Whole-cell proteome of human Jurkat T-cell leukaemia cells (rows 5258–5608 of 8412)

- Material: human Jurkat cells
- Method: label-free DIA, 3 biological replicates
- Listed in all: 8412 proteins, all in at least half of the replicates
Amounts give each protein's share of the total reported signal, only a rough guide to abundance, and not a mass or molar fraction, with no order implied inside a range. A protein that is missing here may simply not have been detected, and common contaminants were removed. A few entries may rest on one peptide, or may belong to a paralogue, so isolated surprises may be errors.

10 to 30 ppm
- A0A0J9YYD9, Tudor domain-containing protein
- ACD, Adrenocortical dysplasia protein homolog
- ACSL1, Long-chain-fatty-acid--CoA ligase 1
- ACSL6, Long-chain-fatty-acid--CoA ligase 6
- ADAT2, tRNA-specific adenosine deaminase 2
- ADGRE1, Adhesion G protein-coupled receptor E1
- AGTRAP, Type-1 angiotensin II receptor-associated protein
- AHNAK2, Protein AHNAK2
- AIF1, Allograft inflammatory factor 1
- AKAP11, A-kinase anchor protein 11
- ALG13, UDP-N-acetylglucosamine transferase subunit ALG13
- ALKBH1, Nucleic acid dioxygenase ALKBH1
- ALKBH3, Alpha-ketoglutarate-dependent dioxygenase alkB homolog 3
- AMBRA1, Activating molecule in BECN1-regulated autophagy protein 1
- AMMECR1, Nuclear protein AMMECR1
- AMPD3, AMP deaminase 3
- ANK2, Ankyrin-2
- AP1S2, AP-1 complex subunit sigma-2
- APBB1IP, Amyloid beta A4 precursor protein-binding family B member 1-interacting protein
- APTX, Aprataxin
- ARID3A, AT-rich interactive domain-containing protein 3A
- ARID5B, AT-rich interactive domain-containing protein 5B
- ARL6, ADP-ribosylation factor-like protein 6
- ASPH, Aspartyl/asparaginyl beta-hydroxylase
- ATF6B, Cyclic AMP-dependent transcription factor ATF-6 beta
- ATP2A3, Sarcoplasmic/endoplasmic reticulum calcium ATPase 3
- AZI2, 5-azacytidine-induced protein 2
- B4GALT6, Beta-1,4-galactosyltransferase 6
- B4GAT1, Beta-1,4-glucuronyltransferase 1
- BAZ2A, Bromodomain adjacent to zinc finger domain protein 2A
- BCL2L1, Bcl-2-like protein 1
- BEND3, BEN domain-containing protein 3
- BICD1, Protein bicaudal D homolog 1
- BLOC1S4, Biogenesis of lysosome-related organelles complex 1 subunit 4
- BPGM, Bisphosphoglycerate mutase
- BSCL2, Seipin
- BTBD2, BTB/POZ domain-containing protein 2
- C15orf39, Uncharacterized protein C15orf39
- CAMSAP1, Calmodulin-regulated spectrin-associated protein 1
- CAST, Calpastatin
- CCDC90B, Coiled-coil domain-containing protein 90B, mitochondrial
- CCDC93, Coiled-coil domain-containing protein 93
- CCM2, Cerebral cavernous malformations 2 protein
- CCNY, Cyclin-Y
- CCP110, Centriolar coiled-coil protein of 110 kDa
- CD84, SLAM family member 5
- CDAN1, Codanin-1
- CDC42EP1, Cdc42 effector protein 1
- CDCA3, Cell division cycle-associated protein 3
- CENPB, Major centromere autoantigen B
- CENPH, Centromere protein H
- CEP152, Centrosomal protein of 152 kDa
- CIB1, Calcium and integrin-binding protein 1
- CLSTN1, Calsyntenin-1
- CNTNAP1, Contactin-associated protein 1
- COG1, Conserved oligomeric Golgi complex subunit 1
- COG3, Conserved oligomeric Golgi complex subunit 3
- COMMD5, COMM domain-containing protein 5
- COMMD6, COMM domain-containing protein 6
- COQ8B, Atypical kinase COQ8B, mitochondrial
- COX15, Heme A synthase COX15
- CRADD, Death domain-containing protein CRADD
- CRBN, Protein cereblon
- CTNNB1, Catenin beta-1
- CTNNBIP1, Beta-catenin-interacting protein 1
- CYBC1, Cytochrome b-245 chaperone 1
- DDHD2, Triacylglycerol hydrolase DDHD2
- DDX11, ATP-dependent DNA helicase DDX11
- DENND1A, DENN domain-containing protein 1A
- DGKE, Diacylglycerol kinase epsilon
- DHX35, Probable ATP-dependent RNA helicase DHX35
- DMAC2, Distal membrane-arm assembly complex protein 2
- DNAH14, Dynein axonemal heavy chain 14
- DNAJB14, DnaJ homolog subfamily B member 14
- DNAJC25, DnaJ homolog subfamily C member 25
- DNM1, Dynamin-1
- DNTT, DNA nucleotidylexotransferase
- E2F4, Transcription factor E2F4
- ECE1, Endothelin-converting enzyme 1
- EDRF1, Erythroid differentiation-related factor 1
- ELMO2, Engulfment and cell motility protein 2
- EML3, Echinoderm microtubule-associated protein-like 3
- EML4, Echinoderm microtubule-associated protein-like 4
- ERICH1, Glutamate-rich protein 1
- EVPL, Envoplakin
- EXTL3, Exostosin-like 3
- FAM50B, Protein FAM50B
- FBXL19, F-box/LRR-repeat protein 19
- FBXO38, F-box only protein 38
- FCF1, rRNA-processing protein FCF1 homolog
- FCHO2, F-BAR domain only protein 2
- FDX2, Ferredoxin-2, mitochondrial
- FERMT2, Fermitin family homolog 2
- FGD4, FYVE, RhoGEF and PH domain-containing protein 4
- FIGNL1, Fidgetin-like protein 1
- FIRRM, FIGNL1-interacting regulator of recombination and mitosis
- FKBPL, FK506-binding protein-like
- FNDC3A, Fibronectin type-III domain-containing protein 3A
- FSD1L, FSD1-like protein
- GAP43, Neuromodulin
- GEMIN6, Gem-associated protein 6
- GEMIN8, Gem-associated protein 8
- GFOD2/GFOD1, Glucose-fructose oxidoreductase domain-containing protein 2
- GGA2, ADP-ribosylation factor-binding protein GGA2
- GID4, Glucose-induced degradation protein 4 homolog
- GIMAP6, GTPase IMAP family member 6
- GKAP1, G kinase-anchoring protein 1
- GMIP, GEM-interacting protein
- GMPR, GMP reductase 1
- GNA15, Guanine nucleotide-binding protein subunit alpha-15
- GNG12, Guanine nucleotide-binding protein G(I)/G(S)/G(O) subunit gamma-12
- GPD2, Glycerol-3-phosphate dehydrogenase, mitochondrial
- GPRASP2, G-protein coupled receptor-associated sorting protein 2
- GSTM3, Glutathione S-transferase Mu 3
- GTF2H5, General transcription factor IIH subunit 5
- H6PD, GDH/6PGL endoplasmic bifunctional protein
- HEMK2, Methyltransferase HEMK2
- HERC1, Probable E3 ubiquitin-protein ligase HERC1
- HJURP, Holliday junction recognition protein
- HLCS, Biotin--protein ligase
- HMGCL, Hydroxymethylglutaryl-CoA lyase, mitochondrial
- HOMER3, Homer protein homolog 3
- ID1, DNA-binding protein inhibitor ID-1
- IGLL1, Immunoglobulin lambda-like polypeptide 1
- INIP, SOSS complex subunit C
- IQGAP3, Ras GTPase-activating-like protein IQGAP3
- IRAK4, Interleukin-1 receptor-associated kinase 4
- ITSN2, Intersectin-2
- JPH1, Junctophilin-1
- JTB, Protein JTB
- KBTBD8, Kelch repeat and BTB domain-containing protein 8
- KCTD2, BTB/POZ domain-containing protein KCTD2
- KIAA1671, Uncharacterized protein KIAA1671
- KLF12, Krueppel-like factor 12
- KLF16, Krueppel-like factor 16
- KMT2D, Histone-lysine N-methyltransferase 2D
- LAMTOR3, Ragulator complex protein LAMTOR3
- LAT, Linker for activation of T-cells family member 1
- LOXHD1, Lipoxygenase homology domain-containing protein 1
- LRR1, Leucine-rich repeat protein 1
- LYRM2, LYR motif-containing protein 2
- LYRM4, LYR motif-containing protein 4
- MAD2L2, Mitotic spindle assembly checkpoint protein MAD2B
- MADD, MAP kinase-activating death domain protein
- MAFK, Transcription factor MafK
- MAP7D3, MAP7 domain-containing protein 3
- MAPKBP1, Mitogen-activated protein kinase-binding protein 1
- MAU2, MAU2 chromatid cohesion factor homolog
- MBD1, Methyl-CpG-binding domain protein 1
- MBLAC1, Metallo-beta-lactamase domain-containing protein 1
- MCPH1, Microcephalin
- MCRS1, Microspherule protein 1
- MCUB, Calcium uniporter regulatory subunit MCUb, mitochondrial
- METTL15, 12S rRNA N(4)-cytidine methyltransferase METTL15
- MIF4GD, MIF4G domain-containing protein
- MKLN1, Muskelin
- MLYCD, Malonyl-CoA decarboxylase, mitochondrial
- MMGT1, ER membrane protein complex subunit 5
- MORC3, MORC family CW-type zinc finger protein 3
- MRC2, C-type mannose receptor 2
- MRFAP1L2, MORF4 family associated protein 1 like 2
- MRPL27, Large ribosomal subunit protein bL27m
- MRPL30, Large ribosomal subunit protein uL30m
- MRPS18C, Small ribosomal subunit protein bS18m
- MSL3, MSL complex subunit 3
- MT-ND5, NADH-ubiquinone oxidoreductase chain 5
- MTCL1, Microtubule cross-linking factor 1
- MVB12B, Multivesicular body subunit 12B
- MYADM, Myeloid-associated differentiation marker
- MYO19, Unconventional myosin-XIX
- MYO9B, Unconventional myosin-IXb
- MZT2A, Mitotic-spindle organizing protein 2A
- NAAA, N-acylethanolamine-hydrolyzing acid amidase
- NAB2, NGFI-A-binding protein 2
- NCBP2AS2, Protein NCBP2AS2
- NCKIPSD, NCK-interacting protein with SH3 domain
- NCR3LG1, Natural cytotoxicity triggering receptor 3 ligand 1
- NCS1, Neuronal calcium sensor 1
- NDUFA3, NADH dehydrogenase [ubiquinone] 1 alpha subcomplex subunit 3
- NDUFAF5, Arginine-hydroxylase NDUFAF5, mitochondrial
- NF1, Neurofibromin
- NFATC3, Nuclear factor of activated T-cells, cytoplasmic 3
- NFRKB, Nuclear factor related to kappa-B-binding protein
- NGLY1, Peptide-N(4)-(N-acetyl-beta-glucosaminyl)asparagine amidase
- NKD2, Protein naked cuticle homolog 2
- OAS2, 2'-5'-oligoadenylate synthase 2
- ODR4, Protein odr-4 homolog
- OMA1, Metalloendopeptidase OMA1, mitochondrial
- OSGEPL1, tRNA N6-adenosine threonylcarbamoyltransferase, mitochondrial
- P4HTM, Transmembrane prolyl 4-hydroxylase
- PAGR1, PAXIP1-associated glutamate-rich protein 1
- PALM2AKAP2, PALM2-AKAP2 fusion protein
- PANK2, Pantothenate kinase 2, mitochondrial
- PANX1, Pannexin-1
- PARD3, Partitioning defective 3 homolog
- PASK, PAS domain-containing serine/threonine-protein kinase
- PCDHGB7, Protocadherin gamma-B7
- PCGF6, Polycomb group RING finger protein 6
- PDE3B, cGMP-inhibited 3',5'-cyclic phosphodiesterase 3B
- PDK3, [Pyruvate dehydrogenase (acetyl-transferring)] kinase isozyme 3, mitochondrial
- PDZD11, PDZ domain-containing protein 11
- PDZD8, PDZ domain-containing protein 8
- PEX6, Peroxisomal ATPase PEX6
- PIGS, GPI-anchor transamidase component PIGS
- PIP4K2C, Phosphatidylinositol 5-phosphate 4-kinase type-2 gamma
- PIP5K1A, Phosphatidylinositol 4-phosphate 5-kinase type-1 alpha
- PLD3, 5'-3' exonuclease PLD3
- PLOD1, Procollagen-lysine,2-oxoglutarate 5-dioxygenase 1
- PLXNA1, Plexin-A1
- POLE2, DNA polymerase epsilon subunit 2
- POLR1H, DNA-directed RNA polymerase I subunit RPA12
- PON2, Serum paraoxonase/arylesterase 2
- PPTC7, Protein phosphatase PTC7 homolog
- PRDM8, PR domain zinc finger protein 8
- PRKAR1B, cAMP-dependent protein kinase type I-beta regulatory subunit
- PRKCI, Protein kinase C iota type
- PRR14, Proline-rich protein 14
- PTAR1, Protein prenyltransferase alpha subunit repeat-containing protein 1
- PTDSS1, Phosphatidylserine synthase 1
- PTGR2, Prostaglandin reductase 2
- PTPRA, Receptor-type tyrosine-protein phosphatase alpha
- PTPRS, Receptor-type tyrosine-protein phosphatase S
- PUS3, tRNA pseudouridine(38/39) synthase
- PWWP2A, PWWP domain-containing protein 2A
- RAB9B, Ras-related protein Rab-9B
- RAI1, Retinoic acid-induced protein 1
- RAPGEF1, Rap guanine nucleotide exchange factor 1
- RBL1, Retinoblastoma-like protein 1
- RBMS2, RNA-binding motif, single-stranded-interacting protein 2
- RBMXL1, RNA binding motif protein, X-linked-like-1
- RBPJ, Recombining binding protein suppressor of hairless
- RCAN1, Calcipressin-1
- RCE1, CAAX prenyl protease 2
- REEP4, Receptor expression-enhancing protein 4
- RELCH, RAB11-binding protein RELCH
- RFX5, DNA-binding protein RFX5
- RINT1, RAD50-interacting protein 1
- RMND1, Required for meiotic nuclear division protein 1 homolog
- RNASEL, 2-5A-dependent ribonuclease
- RNF31, E3 ubiquitin-protein ligase RNF31
- RSF1, Remodeling and spacing factor 1
- SCARB2, Lysosome membrane protein 2
- SEC14L2, SEC14-like protein 2
- SELENOT, Thioredoxin reductase-like selenoprotein T
- SHTN1, Shootin-1
- SIKE1, Suppressor of IKBKE 1
- SINHCAF, SIN3-HDAC complex-associated factor
- SIX2, Homeobox protein SIX2
- SLC25A19, Mitochondrial thiamine pyrophosphate carrier
- SLC25A32, Solute carrier family 25 member 32
- SLC25A33, Solute carrier family 25 member 33
- SMAP1, Stromal membrane-associated protein 1
- SMG1, Serine/threonine-protein kinase SMG1
- SMG7, Nonsense-mediated mRNA decay factor SMG7
- SMG8, Nonsense-mediated mRNA decay factor SMG8
- SOX5, Transcription factor SOX-5
- SP1, Transcription factor Sp1
- SPAST, Spastin
- SPNS1, Protein spinster homolog 1
- SPPL2B, Signal peptide peptidase-like 2B
- SS18, Protein SSXT
- STK11, Serine/threonine-protein kinase STK11
- STRIP1, Striatin-interacting protein 1
- TANC1, Protein TANC1
- TAX1BP3, Tax1-binding protein 3
- TCF20, Transcription factor 20
- TDG, G/T mismatch-specific thymine DNA glycosylase
- TEAD1, Transcriptional enhancer factor TEF-1
- TENT4B, Terminal nucleotidyltransferase 4B
- TFPT, TCF3 fusion partner
- TGFBR1, TGF-beta receptor type-1
- THG1L, Probable tRNA(His) guanylyltransferase
- TIMM22, Mitochondrial import inner membrane translocase subunit Tim22
- TMEM128, Transmembrane protein 128
- TMEM201, Transmembrane protein 201
- TMEM222, Transmembrane protein 222
- TMEM47, Transmembrane protein 47
- TMEM68, DGAT1/2-independent enzyme synthesizing storage lipids
- TMF1, TATA element modulatory factor
- TMUB2, Transmembrane and ubiquitin-like domain-containing protein 2
- TNFAIP2, Tumor necrosis factor alpha-induced protein 2
- TNRC6C, Trinucleotide repeat-containing gene 6C protein
- TRAPPC6B, Trafficking protein particle complex subunit 6B
- TRAPPC9, Trafficking protein particle complex subunit 9
- TRIM32, E3 ubiquitin-protein ligase TRIM32
- TRIP10, Cdc42-interacting protein 4
- TSEN2, tRNA-splicing endonuclease subunit Sen2
- TTPAL, Alpha-tocopherol transfer protein-like
- TUBB4A, Tubulin beta-4A chain
- TUBGCP6, Gamma-tubulin complex component 6
- TWF1, Twinfilin-1
- TXNRD2, Thioredoxin reductase 2, mitochondrial
- TYW1, S-adenosyl-L-methionine-dependent tRNA 4-demethylwyosine synthase TYW1
- UNK, RING finger protein unkempt homolog
- USP34, Ubiquitin carboxyl-terminal hydrolase 34
- VAMP4, Vesicle-associated membrane protein 4
- VAV1, Proto-oncogene vav
- VGLL4, Transcription cofactor vestigial-like protein 4
- VPS41, Vacuolar protein sorting-associated protein 41 homolog
- WDR4, tRNA (guanine-N(7)-)-methyltransferase non-catalytic subunit WDR4
- WDR7, WD repeat-containing protein 7
- WIZ, Protein Wiz
- YBX2, Y-box-binding protein 2
- YIF1A, Protein YIF1A
- ZBTB8OS, Protein archease
- ZEB1, Zinc finger E-box-binding homeobox 1
- ZFAND5, AN1-type zinc finger protein 5
- ZHX2, Zinc fingers and homeoboxes protein 2
- ZMYND11, Zinc finger MYND domain-containing protein 11
- ZNF281, Zinc finger protein 281
- ZNF444, Zinc finger protein 444
- ZNF460, Zinc finger protein 460
- ZNF787, Zinc finger protein 787
- ZNRF1, E3 ubiquitin-protein ligase ZNRF1
- ZSWIM8, Zinc finger SWIM domain-containing protein 8
- ZZEF1, Zinc finger ZZ-type and EF-hand domain-containing protein 1

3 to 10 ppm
- A0A3B3ITR4, Krev interaction trapped protein 1
- ASB6, Ankyrin repeat and SOCS box protein 6
- ATG5, Autophagy protein 5
- BCAP29, B-cell receptor-associated protein 29
- CENPK, Centromere protein K
- CEP250, Centrosome-associated protein CEP250
- COX18, Cytochrome c oxidase assembly protein COX18, mitochondrial
- FAM20B, Glycosaminoglycan xylosylkinase
- GLCE, D-glucuronyl C5-epimerase
- GRAP, GRB2-related adapter protein
- GSTCD, Glutathione S-transferase C-terminal domain-containing protein
- ING3, Inhibitor of growth protein 3
- KDSR, 3-ketodihydrosphingosine reductase
- KIAA0586, Protein TALPID3
- MAP2K5, Dual specificity mitogen-activated protein kinase kinase 5
- MAP3K20, Mitogen-activated protein kinase kinase kinase 20
- MAST4, Microtubule-associated serine/threonine-protein kinase 4
- MAT1A, S-adenosylmethionine synthase isoform type-1
- MYO10, Unconventional myosin-X
- NANP, N-acylneuraminate-9-phosphatase
- NDUFAF7, Protein arginine methyltransferase NDUFAF7, mitochondrial
- NMT2, Glycylpeptide N-tetradecanoyltransferase 2
- OCC1, Overexpressed in colon carcinoma 1 protein
- PIBF1, Progesterone-induced-blocking factor 1
- PLA2G15, Lysosomal phospholipase A and acyltransferase
- PLEKHM2, Pleckstrin homology domain-containing family M member 2
- RAB23, Ras-related protein Rab-23
- SETDB1, Histone-lysine N-methyltransferase SETDB1
- TNIK, TRAF2 and NCK-interacting protein kinase
- TUBE1, Tubulin epsilon chain
- UBASH3A, Ubiquitin-associated and SH3 domain-containing protein A
- UBP1, Upstream-binding protein 1
- USP42, Ubiquitin carboxyl-terminal hydrolase 42
- WDFY1, WD repeat and FYVE domain-containing protein 1
- ZNF668, Zinc finger protein 668